rplY (50S ribosomal protein L25) in Rhizobium favelukesii [W6RWC4]

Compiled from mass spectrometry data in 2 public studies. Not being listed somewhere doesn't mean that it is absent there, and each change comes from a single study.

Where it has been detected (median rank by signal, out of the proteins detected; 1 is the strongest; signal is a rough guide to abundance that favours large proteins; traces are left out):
cultured cells; no. 69 of 3300 (1 study)

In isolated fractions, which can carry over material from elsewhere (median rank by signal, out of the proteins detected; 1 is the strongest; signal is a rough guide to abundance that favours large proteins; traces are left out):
cultured cells, membranes; no. 48 of 2800 (1 study)
cultured cells, cytosol; no. 76 of 1800 (1 study)
cultured cells, culture medium; no. 240 of 1000 (1 study)